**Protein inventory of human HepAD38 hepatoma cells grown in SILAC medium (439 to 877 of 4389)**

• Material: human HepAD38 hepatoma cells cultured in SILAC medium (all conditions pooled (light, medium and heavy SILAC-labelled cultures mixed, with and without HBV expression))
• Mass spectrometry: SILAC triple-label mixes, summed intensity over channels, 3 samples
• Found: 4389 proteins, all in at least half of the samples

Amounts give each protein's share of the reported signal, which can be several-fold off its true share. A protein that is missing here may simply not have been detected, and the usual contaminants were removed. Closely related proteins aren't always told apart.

• GGH Gamma-glutamyl hydrolase  470 ppm
• NANS N-acetylneuraminate-9-phosphate synthase  460 ppm
• SLC2A1 Solute carrier family 2, facilitated glucose transporter member 1  460 ppm
• GPT2 Alanine aminotransferase 2  460 ppm
• ASPH Aspartyl/asparaginyl beta-hydroxylase  460 ppm
• SET Protein SET  460 ppm
• RPL9 Large ribosomal subunit protein uL6  460 ppm
• SCFD1 Sec1 family domain-containing protein 1  460 ppm
• HDGF Hepatoma-derived growth factor  460 ppm
• IPO4 Importin-4  460 ppm
• GRHPR Glyoxylate reductase/hydroxypyruvate reductase  460 ppm
• ECI1 Enoyl-CoA delta isomerase 1, mitochondrial  450 ppm
• HMGB2 High mobility group protein B2  450 ppm
• ATP5PD ATP synthase peripheral stalk subunit d, mitochondrial  450 ppm
• NAT10 RNA cytidine acetyltransferase  450 ppm
• EIF3C/EIF3CL Eukaryotic translation initiation factor 3 subunit C  450 ppm
• CACYBP Calcyclin-binding protein  450 ppm
• ARCN1 Coatomer subunit delta  450 ppm
• H1-5 Histone H1.5  450 ppm
• DDX21 Nucleolar RNA helicase 2  450 ppm
• USP5 Ubiquitin carboxyl-terminal hydrolase 5  450 ppm
• RALY RNA-binding protein Raly  450 ppm
• OTUB1 Ubiquitin thioesterase OTUB1  450 ppm
• GLDC Glycine dehydrogenase (decarboxylating), mitochondrial  450 ppm
• DCXR L-xylulose reductase  440 ppm
• MYL12A/MYL12B/MYL9 Myosin regulatory light chain 12A  440 ppm
• SLC2A3/SLC2A14 Solute carrier family 2, facilitated glucose transporter member 3  440 ppm
• EIF2S1 Eukaryotic translation initiation factor 2 subunit 1  440 ppm
• PABPC1/PABPC3 Polyadenylate-binding protein 1  440 ppm
• FDPS Farnesyl pyrophosphate synthase  440 ppm
• PYGL Glycogen phosphorylase, liver form  440 ppm
• RPS5 Small ribosomal subunit protein uS7  440 ppm
• MCM3 DNA replication licensing factor MCM3  440 ppm
• NASP Nuclear autoantigenic sperm protein  440 ppm
• FKBP4 Peptidyl-prolyl cis-trans isomerase FKBP4  440 ppm
• RPL13A Large ribosomal subunit protein uL13  430 ppm
• SRSF2 Serine/arginine-rich splicing factor 2  430 ppm
• RPS11 Small ribosomal subunit protein uS17  430 ppm
• FUBP1 Far upstream element-binding protein 1  430 ppm
• ATP1B1 Sodium/potassium-transporting ATPase subunit beta-1  430 ppm
• RPL27A Large ribosomal subunit protein uL15  430 ppm
• TUBB3 Tubulin beta-3 chain  430 ppm
• ALDH7A1 Alpha-aminoadipic semialdehyde dehydrogenase  420 ppm
• SEC13 Protein SEC13 homolog  420 ppm
• GMPS GMP synthase [glutamine-hydrolyzing]  420 ppm
• STT3A Dolichyl-diphosphooligosaccharide--protein glycosyltransferase subunit STT3A  420 ppm
• TPT1 Translationally-controlled tumor protein  420 ppm
• PSMD13 26S proteasome non-ATPase regulatory subunit 13  420 ppm
• DDX1 ATP-dependent RNA helicase DDX1  420 ppm
• SEPTIN9 Septin-9  420 ppm
• CSNK2A1/CSNK2A3 Casein kinase II subunit alpha  420 ppm
• PSMD12 26S proteasome non-ATPase regulatory subunit 12  420 ppm
• RPL8 Large ribosomal subunit protein uL2  420 ppm
• CORO1C Coronin-1C  420 ppm
• GALM Galactose mutarotase  420 ppm
• RTCB RNA-splicing ligase RtcB homolog  420 ppm
• IMPDH2 Inosine-5'-monophosphate dehydrogenase 2  420 ppm
• SUCLG2 Succinate--CoA ligase [GDP-forming] subunit beta, mitochondrial  420 ppm
• NACA Nascent polypeptide-associated complex subunit alpha  420 ppm
• LETM1 Mitochondrial proton/calcium exchanger protein  420 ppm
• RUVBL2 RuvB-like 2  410 ppm
• SOD1 Superoxide dismutase [Cu-Zn]  410 ppm
• ESYT1 Extended synaptotagmin-1  410 ppm
• CNPY2 Protein canopy homolog 2  410 ppm
• GTF2I General transcription factor II-I  410 ppm
• PSPC1 Paraspeckle component 1  410 ppm
• SF3A1 Splicing factor 3A subunit 1  410 ppm
• SAE1 SUMO-activating enzyme subunit 1  410 ppm
• VPS35 Vacuolar protein sorting-associated protein 35  410 ppm
• HSD17B11 Estradiol 17-beta-dehydrogenase 11  410 ppm
• HINT1 Adenosine 5'-monophosphoramidase HINT1  410 ppm
• DDX5 Probable ATP-dependent RNA helicase DDX5  410 ppm
• AKR1B1 Aldo-keto reductase family 1 member B1  410 ppm
• CTNND1 Catenin delta-1  410 ppm
• RPL21 Large ribosomal subunit protein eL21  410 ppm
• LTA4H Leukotriene A-4 hydrolase  400 ppm
• MYBBP1A Myb-binding protein 1A  400 ppm
• COX4I1 Cytochrome c oxidase subunit 4 isoform 1, mitochondrial  400 ppm
• PDCD6IP Programmed cell death 6-interacting protein  400 ppm
• SSR4 Translocon-associated protein subunit delta  400 ppm
• EIF3L Eukaryotic translation initiation factor 3 subunit L  400 ppm
• FDFT1 Squalene synthase  400 ppm
• FAM162A Protein FAM162A  400 ppm
• HPD 4-hydroxyphenylpyruvate dioxygenase  400 ppm
• EIF4G1 Eukaryotic translation initiation factor 4 gamma 1  400 ppm
• RPL14 Large ribosomal subunit protein eL14  400 ppm
• EIF3D Eukaryotic translation initiation factor 3 subunit D  400 ppm
• HSD17B12 Very-long-chain 3-oxoacyl-CoA reductase  390 ppm
• PFKL ATP-dependent 6-phosphofructokinase, liver type  390 ppm
• TMED2 Transmembrane emp24 domain-containing protein 2  390 ppm
• TUBB6 Tubulin beta-6 chain  390 ppm
• ACSS3 Acyl-CoA synthetase short-chain family member 3, mitochondrial  390 ppm
• PSMB5 Proteasome subunit beta type-5  390 ppm
• ACSL5 Long-chain-fatty-acid--CoA ligase 5  390 ppm
• EIF3E Eukaryotic translation initiation factor 3 subunit E  390 ppm
• LARS1 Leucine--tRNA ligase, cytoplasmic  390 ppm
• DNAJA2 DnaJ homolog subfamily A member 2  390 ppm
• SEPTIN2 Septin-2  390 ppm
• CTNNB1 Catenin beta-1  380 ppm
• HSDL2 Hydroxysteroid dehydrogenase-like protein 2  380 ppm
• CNDP2 Cytosolic non-specific dipeptidase  380 ppm
• ATP6V1A V-type proton ATPase catalytic subunit A  380 ppm
• TUBA1C Tubulin alpha-1C chain  380 ppm
• EZR Ezrin  380 ppm
• BCAP31 B-cell receptor-associated protein 31  380 ppm
• ABCE1 ATP-binding cassette sub-family E member 1  370 ppm
• IARS2 Isoleucine--tRNA ligase, mitochondrial  370 ppm
• RPL22 Large ribosomal subunit protein eL22  370 ppm
• ELAVL1 ELAV-like protein 1  370 ppm
• GART Trifunctional purine biosynthetic protein adenosine-3  370 ppm
• GALK1 Galactokinase  370 ppm
• ACADM Medium-chain specific acyl-CoA dehydrogenase, mitochondrial  370 ppm
• KIF5B Kinesin-1 heavy chain  370 ppm
• FTL Ferritin light chain  370 ppm
• EPB41L2 Band 4.1-like protein 2  360 ppm
• ABCD3 ATP-binding cassette sub-family D member 3  360 ppm
• HK2 Hexokinase-2  360 ppm
• SORD Sorbitol dehydrogenase  360 ppm
• PRPF6 Pre-mRNA-processing factor 6  360 ppm
• ESD S-formylglutathione hydrolase  360 ppm
• TOP1 DNA topoisomerase 1  360 ppm
• ATP5PB ATP synthase peripheral stalk subunit b, mitochondrial  360 ppm
• FKBP1A Peptidyl-prolyl cis-trans isomerase FKBP1A  360 ppm
• HACD3 Very-long-chain (3R)-3-hydroxyacyl-CoA dehydratase 3  360 ppm
• EIF5B Eukaryotic translation initiation factor 5B  350 ppm
• PPM1G Protein phosphatase 1G  350 ppm
• PSMD6 26S proteasome non-ATPase regulatory subunit 6  350 ppm
• S100P Protein S100-P  350 ppm
• GLOD4 Glyoxalase domain-containing protein 4  350 ppm
• RRP1B Ribosomal RNA processing protein 1 homolog B  350 ppm
• CAPZA1 F-actin-capping protein subunit alpha-1  350 ppm
• TUBB4B Tubulin beta-4B chain  350 ppm
• PEG3 Paternally-expressed gene 3 protein  350 ppm
• VAPA Vesicle-associated membrane protein-associated protein A  340 ppm
• MIF Macrophage migration inhibitory factor  340 ppm
• CHDH Choline dehydrogenase, mitochondrial  340 ppm
• RPS20 Small ribosomal subunit protein uS10  340 ppm
• CPNE1 Copine-1  340 ppm
• NAP1L1 Nucleosome assembly protein 1-like 1  340 ppm
• CDC37 Hsp90 co-chaperone Cdc37  340 ppm
• OAT Ornithine aminotransferase, mitochondrial  340 ppm
• CAPN1 Calpain-1 catalytic subunit  340 ppm
• PLOD1 Procollagen-lysine,2-oxoglutarate 5-dioxygenase 1  340 ppm
• AKR1B10 Aldo-keto reductase family 1 member B10  340 ppm
• SRRT Serrate RNA effector molecule homolog  330 ppm
• CAPZB F-actin-capping protein subunit beta  330 ppm
• ACO1 Cytoplasmic aconitate hydratase  330 ppm
• ALDH3A2 Aldehyde dehydrogenase family 3 member A2  330 ppm
• NAP1L4 Nucleosome assembly protein 1-like 4  330 ppm
• ARF4 ADP-ribosylation factor 4  330 ppm
• GMDS GDP-mannose 4,6 dehydratase  330 ppm
• YARS1 Tyrosine--tRNA ligase, cytoplasmic  330 ppm
• ACSL3 Fatty acid CoA ligase Acsl3  330 ppm
• PSMA6 Proteasome subunit alpha type-6  330 ppm
• RPS10/RPS10P5 Small ribosomal subunit protein eS10  330 ppm
• HEXB Beta-hexosaminidase subunit beta  330 ppm
• SLC25A5 ADP/ATP translocase 2  330 ppm
• SEC22B Vesicle-trafficking protein SEC22b  330 ppm
• DNAJC3 DnaJ homolog subfamily C member 3  320 ppm
• DPP4 Dipeptidyl peptidase 4  320 ppm
• YWHAH 14-3-3 protein eta  320 ppm
• TWF2 Twinfilin-2  320 ppm
• NDUFS3 NADH dehydrogenase [ubiquinone] iron-sulfur protein 3, mitochondrial  320 ppm
• SNRNP70 U1 small nuclear ribonucleoprotein 70 kDa  320 ppm
• UBE2L3 Ubiquitin-conjugating enzyme E2 L3  320 ppm
• FN1 Fibronectin  320 ppm
• ARPC2 Actin-related protein 2/3 complex subunit 2  320 ppm
• CPVL Probable serine carboxypeptidase CPVL  310 ppm
• SLC16A3 Monocarboxylate transporter 4  310 ppm
• AKR1C2 Aldo-keto reductase family 1 member C2  310 ppm
• SNRPD1 Small nuclear ribonucleoprotein Sm D1  310 ppm
• HADH Hydroxyacyl-coenzyme A dehydrogenase, mitochondrial  310 ppm
• PDCD11 Protein RRP5 homolog  310 ppm
• CBR1 Carbonyl reductase [NADPH] 1  310 ppm
• MACROH2A1 Core histone macro-H2A.1  310 ppm
• PSMD7 26S proteasome non-ATPase regulatory subunit 7  310 ppm
• DAD1 Dolichyl-diphosphooligosaccharide--protein glycosyltransferase subunit DAD1  310 ppm
• BANF1 Barrier-to-autointegration factor  310 ppm
• DLST Dihydrolipoyllysine-residue succinyltransferase component of 2-oxoglutarate dehydrogenase complex, mitochondrial  310 ppm
• DLAT Dihydrolipoyllysine-residue acetyltransferase component of pyruvate dehydrogenase complex, mitochondrial  310 ppm
• TCEA1 Transcription elongation factor A protein 1  310 ppm
• DBI Acyl-CoA-binding protein  310 ppm
• FSCN1 Fascin  300 ppm
• CPPED1 Serine/threonine-protein phosphatase CPPED1  300 ppm
• UPF1 Regulator of nonsense transcripts 1  300 ppm
• RPS15A Small ribosomal subunit protein uS8  300 ppm
• DNM2 Dynamin-2  300 ppm
• RCC1 Regulator of chromosome condensation  300 ppm
• EIF3G Eukaryotic translation initiation factor 3 subunit G  300 ppm
• AKR1D1 Aldo-keto reductase family 1 member D1  300 ppm
• SNRPD3 Small nuclear ribonucleoprotein Sm D3  300 ppm
• APRT Adenine phosphoribosyltransferase  300 ppm
• TM9SF4 Transmembrane 9 superfamily member 4  300 ppm
• SNTB1 Beta-1-syntrophin  300 ppm
• SCP2 Sterol carrier protein 2  300 ppm
• FBXO2 F-box only protein 2  300 ppm
• AP2B1 AP-2 complex subunit beta  300 ppm
• HNRNPH3 Heterogeneous nuclear ribonucleoprotein H3  290 ppm
• CPT1A Carnitine O-palmitoyltransferase 1, liver isoform  290 ppm
• PRMT1 Protein arginine N-methyltransferase 1  290 ppm
• DECR1 2,4-dienoyl-CoA reductase [(3E)-enoyl-CoA-producing], mitochondrial  290 ppm
• FAHD1 Oxaloacetate tautomerase FAHD1, mitochondrial  290 ppm
• ABCF1 ATP-binding cassette sub-family F member 1  290 ppm
• GLB1 Beta-galactosidase  290 ppm
• ANP32A Acidic leucine-rich nuclear phosphoprotein 32 family member A  290 ppm
• SKP1 S-phase kinase-associated protein 1  290 ppm
• TARDBP TAR DNA-binding protein 43  290 ppm
• PUF60 Poly(U)-binding-splicing factor PUF60  290 ppm
• THUMPD1 THUMP domain-containing protein 1  290 ppm
• SEPTIN7 Septin-7  290 ppm
• ICAM1 Intercellular adhesion molecule 1  290 ppm
• ERH Enhancer of rudimentary homolog  290 ppm
• PDXDC1 Pyridoxal-dependent decarboxylase domain-containing protein 1  290 ppm
• EEA1 Early endosome antigen 1  290 ppm
• NAMPT Nicotinamide phosphoribosyltransferase  290 ppm
• TOP2A DNA topoisomerase 2-alpha  290 ppm
• TPD52L2 Tumor protein D54  290 ppm
• CYP27A1 Sterol 26-hydroxylase, mitochondrial  280 ppm
• PRPF19 Pre-mRNA-processing factor 19  280 ppm
• SNRPD2 Small nuclear ribonucleoprotein Sm D2  280 ppm
• HIBADH 3-hydroxyisobutyrate dehydrogenase, mitochondrial  280 ppm
• SF3B2 Splicing factor 3B subunit 2  280 ppm
• RPL23 Large ribosomal subunit protein uL14  280 ppm
• FEN1 Flap endonuclease 1  280 ppm
• DNAJA1 DnaJ homolog subfamily A member 1  280 ppm
• GBE1 1,4-alpha-glucan-branching enzyme  280 ppm
• SRSF7 Serine/arginine-rich splicing factor 7  280 ppm
• UMPS Uridine 5'-monophosphate synthase  280 ppm
• RAB1A Ras-related protein Rab-1A  280 ppm
• TFRC Transferrin receptor protein 1  280 ppm
• THOP1 Thimet oligopeptidase  280 ppm
• HNRNPUL2 Heterogeneous nuclear ribonucleoprotein U-like protein 2  280 ppm
• UQCRFS1/UQCRFS1P1 Cytochrome b-c1 complex subunit Rieske, mitochondrial  280 ppm
• TFG Protein TFG  280 ppm
• ACSF2 Medium-chain acyl-CoA ligase ACSF2, mitochondrial  280 ppm
• RPS26/RPS26P11 Small ribosomal subunit protein eS26  280 ppm
• SLC25A1 Tricarboxylate transport protein, mitochondrial  280 ppm
• TTLL12 Tubulin--tyrosine ligase-like protein 12  280 ppm
• EIF2S2 Eukaryotic translation initiation factor 2 subunit 2  280 ppm
• PDLIM1 PDZ and LIM domain protein 1  280 ppm
• TOMM22 Mitochondrial import receptor subunit TOM22 homolog  280 ppm
• SFXN1 Sideroflexin-1  280 ppm
• EPS8L2 Epidermal growth factor receptor kinase substrate 8-like protein 2  270 ppm
• TOMM40 Mitochondrial import receptor subunit TOM40 homolog  270 ppm
• SLC25A11 Mitochondrial 2-oxoglutarate/malate carrier protein  270 ppm
• GRPEL1 GrpE protein homolog 1, mitochondrial  270 ppm
• PEPD Xaa-Pro dipeptidase  270 ppm
• ACTR2 Actin-related protein 2  270 ppm
• MYDGF Myeloid-derived growth factor  270 ppm
• COPE Coatomer subunit epsilon  270 ppm
• GLRX3 Glutaredoxin-3  270 ppm
• WARS1 Tryptophan--tRNA ligase, cytoplasmic  270 ppm
• TMED9 Transmembrane emp24 domain-containing protein 9  270 ppm
• FTSJ3 pre-rRNA 2'-O-ribose RNA methyltransferase FTSJ3  270 ppm
• COPZ1 Coatomer subunit zeta-1  270 ppm
• MYO1C Unconventional myosin-Ic  270 ppm
• PSMB3 Proteasome subunit beta type-3  260 ppm
• PNP Purine nucleoside phosphorylase  260 ppm
• PEG10 Retrotransposon-derived protein PEG10  260 ppm
• MAPRE1 Microtubule-associated protein RP/EB family member 1  260 ppm
• DDAH1 N(G),N(G)-dimethylarginine dimethylaminohydrolase 1  260 ppm
• SUN2 SUN domain-containing protein 2  260 ppm
• CHD4 Chromodomain-helicase-DNA-binding protein 4  260 ppm
• RPL35 Large ribosomal subunit protein uL29  260 ppm
• G3BP1 Ras GTPase-activating protein-binding protein 1  260 ppm
• NOP9 Nucleolar protein 9  260 ppm
• NDUFS2 NADH dehydrogenase [ubiquinone] iron-sulfur protein 2, mitochondrial  260 ppm
• TXNL1 Thioredoxin-like protein 1  260 ppm
• ASGR1 Asialoglycoprotein receptor 1  260 ppm
• GSN Gelsolin  260 ppm
• ASAH1 Acid ceramidase  260 ppm
• ISOC2 Isochorismatase domain-containing protein 2  260 ppm
• NUDT21 Cleavage and polyadenylation specificity factor subunit 5  260 ppm
• GSS Glutathione synthetase  260 ppm
• EIF2S3/EIF2S3B Eukaryotic translation initiation factor 2 subunit 3  260 ppm
• CPOX Oxygen-dependent coproporphyrinogen-III oxidase, mitochondrial  260 ppm
• MYL6 Myosin light polypeptide 6  260 ppm
• DLD Dihydrolipoyl dehydrogenase, mitochondrial  260 ppm
• FAH Fumarylacetoacetase  260 ppm
• NUMA1 Nuclear mitotic apparatus protein 1  260 ppm
• AP1B1 AP-1 complex subunit beta-1  260 ppm
• PGM3 Phosphoacetylglucosamine mutase  250 ppm
• NSUN2 RNA cytosine C(5)-methyltransferase NSUN2  250 ppm
• EIF3I Eukaryotic translation initiation factor 3 subunit I  250 ppm
• ARHGAP1 Rho GTPase-activating protein 1  250 ppm
• SF3A3 Splicing factor 3A subunit 3  250 ppm
• TBCA Tubulin-specific chaperone A  250 ppm
• LGALS3BP Galectin-3-binding protein  250 ppm
• RBM8A RNA-binding protein 8A  250 ppm
• TPM3 Tropomyosin alpha-3 chain  250 ppm
• ARHGAP18 Rho GTPase-activating protein 18  250 ppm
• SEC24C Protein transport protein Sec24C  250 ppm
• PSMA3 Proteasome subunit alpha type-3  250 ppm
• PNPO Pyridoxine-5'-phosphate oxidase  250 ppm
• BOP1 Ribosome biogenesis protein BOP1  250 ppm
• IPO7 Importin-7  250 ppm
• TARS1 Threonine--tRNA ligase 1, cytoplasmic  250 ppm
• HNRNPH1 Heterogeneous nuclear ribonucleoprotein H  250 ppm
• SPR Sepiapterin reductase  250 ppm
• ENPP1 Ectonucleotide pyrophosphatase/phosphodiesterase family member 1  250 ppm
• PSMD8 26S proteasome non-ATPase regulatory subunit 8  250 ppm
• QDPR Dihydropteridine reductase  250 ppm
• PSMB4 Proteasome subunit beta type-4  250 ppm
• HMGCS1 Hydroxymethylglutaryl-CoA synthase, cytoplasmic  250 ppm
• ERP44 Endoplasmic reticulum resident protein 44  250 ppm
• FKBP3 Peptidyl-prolyl cis-trans isomerase FKBP3  250 ppm
• EIF4E Eukaryotic translation initiation factor 4E  250 ppm
• MCM7 DNA replication licensing factor MCM7  240 ppm
• RPS21 Small ribosomal subunit protein eS21  240 ppm
• SLC25A10 Mitochondrial dicarboxylate carrier  240 ppm
• SEC23IP SEC23-interacting protein  240 ppm
• TOMM70 Mitochondrial import receptor subunit TOM70  240 ppm
• RANBP2 E3 SUMO-protein ligase RanBP2  240 ppm
• FARSB Phenylalanine--tRNA ligase beta subunit  240 ppm
• PRKAR2A cAMP-dependent protein kinase type II-alpha regulatory subunit  240 ppm
• RPL12 Large ribosomal subunit protein uL11  240 ppm
• TJP2 Tight junction protein 2  240 ppm
• SPCS2 Signal peptidase complex subunit 2  240 ppm
• RPS28 Small ribosomal subunit protein eS28  240 ppm
• DDX42 ATP-dependent RNA helicase DDX42  240 ppm
• MCM2 DNA replication licensing factor MCM2  240 ppm
• ALYREF THO complex subunit 4  240 ppm
• MYO1B Unconventional myosin-Ib  240 ppm
• GSTM3 Glutathione S-transferase Mu 3  240 ppm
• STAT3 Signal transducer and activator of transcription 3  230 ppm
• MCM4 DNA replication licensing factor MCM4  230 ppm
• ACAA1 3-ketoacyl-CoA thiolase, peroxisomal  230 ppm
• PMPCB Mitochondrial-processing peptidase subunit beta  230 ppm
• EIF4H Eukaryotic translation initiation factor 4H  230 ppm
• HNRNPA0 Heterogeneous nuclear ribonucleoprotein A0  230 ppm
• SMC3 Structural maintenance of chromosomes protein 3  230 ppm
• CYC1 Cytochrome c1, heme protein, mitochondrial  230 ppm
• SSBP1 Single-stranded DNA-binding protein, mitochondrial  230 ppm
• BCAM Basal cell adhesion molecule  230 ppm
• NPLOC4 Nuclear protein localization protein 4 homolog  230 ppm
• GALE UDP-glucose 4-epimerase  230 ppm
• DKC1 H/ACA ribonucleoprotein complex subunit DKC1  230 ppm
• MSH6 DNA mismatch repair protein Msh6  230 ppm
• PAFAH1B2 Platelet-activating factor acetylhydrolase IB subunit alpha2  230 ppm
• BUB3 Mitotic checkpoint protein BUB3  230 ppm
• FARSA Phenylalanine--tRNA ligase alpha subunit  230 ppm
• RPRD1B Regulation of nuclear pre-mRNA domain-containing protein 1B  230 ppm
• NDUFA9 NADH dehydrogenase [ubiquinone] 1 alpha subcomplex subunit 9, mitochondrial  230 ppm
• SRP68 Signal recognition particle subunit SRP68  230 ppm
• LGALS1 Galectin-1  230 ppm
• TSFM Elongation factor Ts, mitochondrial  220 ppm
• BLVRB Flavin reductase (NADPH)  220 ppm
• RPL24 Large ribosomal subunit protein eL24  220 ppm
• DNAJB11 DnaJ homolog subfamily B member 11  220 ppm
• CLIC4 Chloride intracellular channel protein 4  220 ppm
• PTGES2 Prostaglandin E synthase 2  220 ppm
• STAT1 Signal transducer and activator of transcription 1-alpha/beta  220 ppm
• HEATR1 HEAT repeat-containing protein 1  220 ppm
• GNL3 Guanine nucleotide-binding protein-like 3  220 ppm
• ETF1 Eukaryotic peptide chain release factor subunit 1  220 ppm
• RPL38 Large ribosomal subunit protein eL38  220 ppm
• MRPL46 Large ribosomal subunit protein mL46  220 ppm
• ANP32B Acidic leucine-rich nuclear phosphoprotein 32 family member B  220 ppm
• MESD LRP chaperone MESD  220 ppm
• PPT1 Palmitoyl-protein thioesterase 1  220 ppm
• PAH Phenylalanine-4-hydroxylase  220 ppm
• RBMX RNA-binding motif protein, X chromosome  220 ppm
• GTPBP4 GTP-binding protein 4  220 ppm
• SERBP1 SERPINE1 mRNA-binding protein 1  220 ppm
• DDX6 Probable ATP-dependent RNA helicase DDX6  220 ppm
• HAT1 Histone acetyltransferase type B catalytic subunit  220 ppm
• CSTB Cystatin-B  220 ppm
• IDH3A Isocitrate dehydrogenase [NAD] subunit alpha, mitochondrial  220 ppm
• DNPEP Aspartyl aminopeptidase  220 ppm
• THRAP3 Thyroid hormone receptor-associated protein 3  220 ppm
• PSPH Phosphoserine phosphatase  220 ppm
• SERPINB6 Serpin B6  220 ppm
• RAB14 Ras-related protein Rab-14  210 ppm
• RPS15 Small ribosomal subunit protein uS19  210 ppm
• SRSF10 Serine/arginine-rich splicing factor 10  210 ppm
• CAD Multifunctional protein CAD  210 ppm
• APEH Acylamino-acid-releasing enzyme  210 ppm
• RAB6A Ras-related protein Rab-6A  210 ppm
• FARP1 FERM, ARHGEF and pleckstrin domain-containing protein 1  210 ppm
• SARDH Sarcosine dehydrogenase, mitochondrial  210 ppm
• SLIRP SRA stem-loop-interacting RNA-binding protein, mitochondrial  210 ppm
• SULT1A1 Sulfotransferase 1A1  210 ppm
• DDX18 ATP-dependent RNA helicase DDX18  210 ppm
• DUSP9 Dual specificity protein phosphatase 9  210 ppm
• TPM4 Tropomyosin alpha-4 chain  210 ppm
• AIMP1 Aminoacyl tRNA synthase complex-interacting multifunctional protein 1  210 ppm
• NUP205 Nuclear pore complex protein Nup205  210 ppm
• PFAS Phosphoribosylformylglycinamidine synthase  210 ppm
• DEK Protein DEK  210 ppm
• SERPINB1 Leukocyte elastase inhibitor  210 ppm
• STAU1 Double-stranded RNA-binding protein Staufen homolog 1  210 ppm
• P4HA2 Prolyl 4-hydroxylase subunit alpha-2  210 ppm
• CTSA Lysosomal protective protein  210 ppm
• NMT1 Glycylpeptide N-tetradecanoyltransferase 1  210 ppm
• STRAP Serine-threonine kinase receptor-associated protein  210 ppm
• PSMD14 26S proteasome non-ATPase regulatory subunit 14  210 ppm
• NSF Vesicle-fusing ATPase  210 ppm
• NDUFA5 NADH dehydrogenase [ubiquinone] 1 alpha subcomplex subunit 5  210 ppm
• AHNAK Neuroblast differentiation-associated protein AHNAK  210 ppm
• POFUT1 GDP-fucose protein O-fucosyltransferase 1  210 ppm
• VDAC3 Non-selective voltage-gated ion channel VDAC3  210 ppm
• PDIA5 Protein disulfide-isomerase A5  200 ppm
• RPL36 Large ribosomal subunit protein eL36  200 ppm
• MAOB Amine oxidase [flavin-containing] B  200 ppm
• COASY Bifunctional coenzyme A synthase  200 ppm
• PMM2 Phosphomannomutase 2  200 ppm
• RBM39 RNA-binding protein 39  200 ppm
• MCM6 DNA replication licensing factor MCM6  200 ppm
• LRRC47 Leucine-rich repeat-containing protein 47  200 ppm
• HPRT1 Hypoxanthine-guanine phosphoribosyltransferase  200 ppm
• XRN2 5'-3' exoribonuclease 2  200 ppm
• IDI1 Isopentenyl-diphosphate Delta-isomerase 1  200 ppm
• USP14 Ubiquitin carboxyl-terminal hydrolase 14  200 ppm
• GLS Glutaminase kidney isoform, mitochondrial  200 ppm
• DNAJC8 DnaJ homolog subfamily C member 8  200 ppm
• ADI1 Acireductone dioxygenase  200 ppm
• RAB5C Ras-related protein Rab-5C  200 ppm
• TRA2B Transformer-2 protein homolog beta  200 ppm
• PLS3 Plastin-3  200 ppm
• PTMA Prothymosin alpha  200 ppm
• ERLIN1 Erlin-1  200 ppm
• QPRT Nicotinate-nucleotide pyrophosphorylase [carboxylating]  190 ppm
• IGF2R Cation-independent mannose-6-phosphate receptor  190 ppm
• VAPB Vesicle-associated membrane protein-associated protein B/C  190 ppm
• UBR4 E3 ubiquitin-protein ligase UBR4  190 ppm
• ISOC1 Isochorismatase domain-containing protein 1  190 ppm
• BCLAF1 Bcl-2-associated transcription factor 1  190 ppm
• DDT/DDTL D-dopachrome decarboxylase  190 ppm
• BRIX1 Ribosome biogenesis protein BRX1 homolog  190 ppm
• RANGAP1 Ran GTPase-activating protein 1  190 ppm
• WDR12 Ribosome biogenesis protein WDR12  190 ppm
• RTN4 Reticulon-4  190 ppm
• SDHB Succinate dehydrogenase [ubiquinone] iron-sulfur subunit, mitochondrial  190 ppm
• MCCC2 Methylcrotonoyl-CoA carboxylase beta chain, mitochondrial  190 ppm
• GSTK1 Glutathione S-transferase kappa 1  190 ppm
• RPL18A Large ribosomal subunit protein eL20  190 ppm
• EIF3F Eukaryotic translation initiation factor 3 subunit F  190 ppm
• PSMA4 Proteasome subunit alpha type-4  190 ppm
• SRPRB Signal recognition particle receptor subunit beta  190 ppm